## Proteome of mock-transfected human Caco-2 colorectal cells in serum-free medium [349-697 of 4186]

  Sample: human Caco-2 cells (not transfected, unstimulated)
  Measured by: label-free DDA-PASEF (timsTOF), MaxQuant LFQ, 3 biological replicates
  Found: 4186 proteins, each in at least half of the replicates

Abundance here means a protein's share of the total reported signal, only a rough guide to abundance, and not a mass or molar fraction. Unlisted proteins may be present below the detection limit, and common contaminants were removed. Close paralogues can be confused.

CTSB: 0.059%; ALDH1A1: 0.058%; GGCT: 0.058%; NSRP1: 0.058%; ATP1A1: 0.058%; GART: 0.058%; SRP14: 0.058%; CAP1: 0.058%; HSD17B10: 0.057%; CAD: 0.057%; ARF3/ARF1: 0.057%; COPB2: 0.057%; ST13/ST13P4/ST13P5: 0.056%; SPTBN1: 0.056%; PDCD5: 0.056%; EPHX1: 0.056%; CNN3: 0.056%; CAPN1: 0.056%; IPO5: 0.056%; MTHFD1: 0.056%; MTPN: 0.056%; CCAR1: 0.056%; SHMT2: 0.055%.
TEX2: 0.055%; SEPTIN2: 0.055%; CACYBP: 0.055%; PFKM: 0.055%; RPL35: 0.055%; DDX5: 0.055%; TXNDC5: 0.055%; SUCLA2: 0.054%; XPO1: 0.054%; BCAP31: 0.054%; EIF3G: 0.053%; ARPC2: 0.053%; RPS28: 0.053%; SEC13: 0.053%; SF3B2: 0.053%; KPNA2: 0.052%; RPS10: 0.052%; CS: 0.052%; RAB7A: 0.052%; COPB1: 0.052%; BZW2: 0.052%; ELOC: 0.052%; PSMD6: 0.051%.
HDLBP: 0.051%; USO1: 0.051%; PSMA5: 0.051%; TBCA: 0.051%; EML4: 0.051%; MMTAG2: 0.051%; PSMC5: 0.051%; TMED10: 0.051%; VAV2: 0.051%; ANK3: 0.051%; RPL12: 0.05%; RPLP1: 0.05%; ACTR3: 0.05%; PSMD1: 0.05%; PRKDC: 0.05%; DHX9: 0.05%; MCM7: 0.05%; UCHL3: 0.05%; PSMD2: 0.05%; YWHAH: 0.05%; PAFAH1B1: 0.049%; DSTN: 0.049%; MOGS: 0.049%.
ACO2: 0.049%; PLEC: 0.049%; QARS1: 0.049%; SAE1: 0.049%; GLRX3: 0.048%; RANGAP1: 0.048%; SEC23A: 0.048%; EWSR1: 0.048%; C11orf98: 0.048%; OTUB1: 0.048%; UBE2V2: 0.048%; EIF4A2: 0.048%; SUB1: 0.048%; HADHA: 0.048%; PRDX5: 0.048%; WDR1: 0.048%; NSUN2: 0.048%; TACC2: 0.047%; BTF3: 0.047%; TFRC: 0.047%; TOP1: 0.047%; UNC45A: 0.047%; CDC37: 0.047%.
SLIRP: 0.047%; RBBP7: 0.047%; REEP5: 0.047%; RPL27A: 0.046%; SMAP: 0.046%; PNP: 0.046%; IPO7: 0.046%; EPRS1: 0.046%; PLIN3: 0.046%; PSMD13: 0.046%; COPS4: 0.046%; CTNNA1: 0.046%; CTNNAL1: 0.046%; ANXA11: 0.046%; CAST: 0.045%; PPM1G: 0.045%; HADHB: 0.045%; GOT1: 0.045%; VPS26A: 0.045%; ETFB: 0.045%; ILF2: 0.045%; LGALS3: 0.045%; COPA: 0.045%.
RBBP4: 0.045%; PLS3: 0.045%; U2AF2: 0.045%; TECR: 0.045%; SPTAN1: 0.045%; EHD1: 0.044%; MARCKSL1: 0.044%; ABCE1: 0.044%; CAPRIN1: 0.044%; RPL26: 0.044%; TUBB6: 0.044%; PSMA6: 0.044%; NUTF2: 0.044%; MCM6: 0.044%; GARS1: 0.044%; ATP6V1A: 0.044%; MCM2: 0.044%; ANXA7: 0.044%; HMGCS2: 0.043%; AKAP9: 0.043%; EIF3C/EIF3CL: 0.043%; PAK2: 0.043%; G3BP2: 0.043%.
ADRM1: 0.043%; RPL24: 0.043%; RTN3: 0.043%; CHMP4B: 0.043%; RPS21: 0.043%; H1-2: 0.043%; ERO1A: 0.043%; HSD17B4: 0.043%; ECD: 0.043%; VARS1: 0.043%; TMPO: 0.043%; EIF3F: 0.043%; CNPY2: 0.042%; VCL: 0.042%; ABRACL: 0.042%; SARNP: 0.042%; CCAR2: 0.042%; PEG10: 0.042%; DLD: 0.042%; FEN1: 0.042%; EIF4G1: 0.042%; TSN: 0.042%; DDX3X/DDX3Y: 0.041%.
SEPTIN9: 0.041%; RPN2: 0.041%; ANXA4: 0.041%; PYGL: 0.041%; GLS: 0.041%; MATR3: 0.041%; GMPS: 0.041%; SRPRB: 0.041%; DDX17: 0.041%; UGP2: 0.041%; TRMT112: 0.041%; FMC1/LUC7L2: 0.04%; GLB1: 0.04%; ATP2A2: 0.04%; PSMA3: 0.04%; EIF3B: 0.04%; RPS6KA3: 0.04%; ARHGEF5: 0.04%; TOMM34: 0.04%; DHCR24: 0.04%; BUB3: 0.04%; ATP5F1A: 0.04%; RUVBL1: 0.04%.
SYNCRIP: 0.04%; ILF3: 0.04%; H2AC14/H2AC12/H2AJ/…: 0.039%; DDAH1: 0.039%; PPP1CA: 0.039%; SEPTIN11: 0.039%; PCK2: 0.039%; FARSA: 0.039%; MACF1: 0.039%; IPO9: 0.039%; METAP2: 0.039%; DYNC1H1: 0.038%; EBP: 0.038%; PSMB7: 0.038%; EIF3J: 0.038%; EIF3L: 0.038%; DNAJA1: 0.038%; RAB6A: 0.038%; TPM4: 0.038%; RAB11B: 0.038%; ACAA1: 0.038%; PON2: 0.038%; GSPT1: 0.038%.
EIF3A: 0.038%; IGF2BP3: 0.038%; TTN: 0.038%; NPEPPS: 0.038%; EDC4: 0.038%; CLNS1A: 0.037%; APEX1: 0.037%; SERPINB1: 0.037%; BIN1: 0.037%; ARHGAP1: 0.037%; PSMC4: 0.037%; TMED2: 0.037%; ADD1: 0.037%; PFKL: 0.037%; RTCB: 0.037%; DENR: 0.037%; KIF5B: 0.037%; IQGAP1: 0.037%; ATL3: 0.036%; ARPC3: 0.036%; RAB5C: 0.036%; SLC3A2: 0.036%; XPNPEP1: 0.036%.
API5: 0.036%; DDX6: 0.036%; TNPO1: 0.036%; AIMP2: 0.036%; IARS2: 0.036%; RUVBL2: 0.036%; ADSS2: 0.036%; PSMC2: 0.036%; AKR1A1: 0.036%; EIF4A3: 0.036%; NAPA: 0.036%; STAT1: 0.035%; SNRPB/SNRPN: 0.035%; KRT20: 0.035%; FAM151A: 0.035%; ARPC1B: 0.035%; HNRNPC: 0.035%; CAPZA2: 0.035%; PCYOX1: 0.035%; MIF: 0.035%; G6PD: 0.035%; EIF1AX/EIF1AY: 0.035%; PACSIN2: 0.035%.
ALDH5A1: 0.035%; RAD23B: 0.034%; CTSA: 0.034%; MAP4: 0.034%; NASP: 0.034%; AKR7A2: 0.034%; HAT1: 0.034%; MCCC2: 0.034%; LTA4H: 0.034%; CAPZA1: 0.034%; IDI1: 0.034%; KHSRP: 0.034%; BLTP3A: 0.034%; CSTB: 0.034%; PDCD6IP: 0.034%; TMCO1: 0.034%; PARK7: 0.034%; TARDBP: 0.034%; SF3B3: 0.034%; LAMP1: 0.033%; DDX21: 0.033%; JPT1: 0.033%; CORO1B: 0.033%.
UCHL1: 0.033%; AP1B1: 0.033%; H4C1: 0.033%; AHSA1: 0.033%; USP7: 0.033%; TLN1: 0.033%; EIF4B: 0.033%; NANS: 0.033%; DDB1: 0.033%; HDHD5: 0.033%; PDLIM1: 0.033%; VAPB: 0.033%; RANBP2: 0.033%; CSNK2A1/CSNK2A3: 0.033%; PSMC1: 0.033%; HNRNPL: 0.033%; CAPZB: 0.033%; SBDS: 0.033%; ABCF1: 0.033%; SH3GL1: 0.032%; SUGT1: 0.032%; BAG6: 0.032%; PICALM: 0.032%.
SUCLG2: 0.032%; PSMD4: 0.032%; GATA6: 0.032%; SRSF3: 0.032%; QPRT: 0.032%; TIGAR: 0.032%; TFAM: 0.032%; PNPO: 0.032%; SDHA: 0.032%; SOD2: 0.032%; ALYREF: 0.032%; NPLOC4: 0.032%; APEH: 0.032%; TWF1: 0.032%; S100A11: 0.032%; FUS: 0.032%; RRM1: 0.031%; RHOC: 0.031%; CPSF7: 0.031%; PSMA2: 0.031%; GET4: 0.031%; RNPEP: 0.031%; RBM4: 0.031%.
SRP9: 0.031%; RAB18: 0.031%; GOT2: 0.031%; BCCIP: 0.031%; TXNL1: 0.031%; GOLGA4: 0.031%; FARSB: 0.031%; CMPK1: 0.031%; FDPS: 0.031%; CDV3: 0.031%; AK2: 0.031%; MCM3: 0.031%; RDX: 0.03%; FAU: 0.03%; RPS6KA4: 0.03%; COPE: 0.03%; PREX1: 0.03%; SEPTIN7: 0.03%; EIF5B: 0.03%; SFN: 0.03%; ATXN10: 0.03%; PSPC1: 0.03%; NDRG3: 0.03%.
GLDC: 0.03%; YARS1: 0.03%; PRPF19: 0.03%; LAD1: 0.03%.